# Acyl-coenzyme A amino acid N-acyltransferase 2 (Acnat2) in Mus musculus

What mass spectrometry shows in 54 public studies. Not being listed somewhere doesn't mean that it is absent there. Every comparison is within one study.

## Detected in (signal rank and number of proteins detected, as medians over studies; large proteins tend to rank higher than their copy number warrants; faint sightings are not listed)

kidney tubules [#620 of 6100 (2 studies, 610 to 620)]
hepatocytes [#870 of 7100 (2 studies, 700 to 1100)]
liver [#2000 of 5400 (34 studies, middle half 1400 to 3100)]
small intestine [#2100 of 5200 (1 study)]
kidney [#2300 of 5900 (14 studies, middle half 1000 to 3100)]
large intestine [#3600 of 7300 (1 study)]
kidney glomerulus [#5200 of 8800 (1 study)]

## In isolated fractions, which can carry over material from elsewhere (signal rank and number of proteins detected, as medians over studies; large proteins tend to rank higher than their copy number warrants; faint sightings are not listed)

liver, nuclear extract [#1800 of 6500 (1 study)]

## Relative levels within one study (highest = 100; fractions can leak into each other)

kidney 100, liver 75, small intestine 40, large intestine 14

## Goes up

kidney of adult male C57Bl6 mice; 30% caloric restriction vs ad libitum feeding, both with vehicle: 1.6-fold (n=5)
kidney of C57BL/6J mice; 4 weeks vs 1 week of age: quantified only in 4 weeks (n=10)
mitochondria isolated from liver of adult C3H/HeJ mice; DEN-induced tumor vs nontumor tissue of DEN-treated mice: 2.8-fold (n=9)
liver of C57BL/6N-background mice; Apc/Smad4 intestinal cancer cachexia vs wild-type littermates, females: 1.5-fold (n=2)
liver of C57BL/6N-background mice; Apc/Smad4 intestinal cancer cachexia vs wild-type littermates, males: 1.8-fold (n=2)
liver of BALB/c nude mice; SEKI melanoma xenograft cachexia vs tumour-free controls, females: 1.4-fold (n=2)
liver of BALB/c nude mice; SEKI melanoma xenograft cachexia vs tumour-free controls, males: 1.9-fold (n=2)
liver of mice; 2% cholesterol vs none, both Coasy ASO on CDAHFD: 2.8-fold (n=6)
liver of mice fed a choline-deficient, L-amino acid-defined, high-fat diet; CGI-58 ASO vs control ASO, both on CDAHFD: 1.7-fold (n=6)
liver of male C57BL/6 mice; CCl4 vs olive oil control: 7.1-fold (n=3)
liver of mice; HPRT1 DsiRNA lipid nanoparticles vs no lipid nanoparticles, wild type: 1.9-fold (n=3)
liver of mice; liver-specific Lonp1 knockout vs wild type: 2.1-fold (n=3)
liver of male C57BL/6J mice; cold (5 °C) vs thermoneutral (30 °C), 3 weeks: 4.3-fold (n=8)
liver of adult male CD2F1 mice; C26 tumour-bearing cachexia vs PBS control, both vehicle-treated: 4.6-fold (n=4)
liver of mice; high-fat diet vs normal chow diet: 2-fold (n=8)

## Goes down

kidney of mice with hepatocyte-specific Uox deletion and control mice; liver-specific Uox knockout vs control: 2-fold (n=6)
liver of male C57BL/6 mice; NPLC0393 vs no NPLC0393, both with CCl4: 3.4-fold (n=3)
livers of adult female mice after 24 h fasting; hepatocyte Tsc1 knockout vs wild type: 1.4-fold (n=4)

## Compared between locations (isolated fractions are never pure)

Mus musculus nuclear extract; lung vs liver, ZT7: quantified only in Liver ZT7 (n=3)
Mus musculus nuclear extract; lung vs liver, ZT10: quantified only in Liver ZT10 (n=3)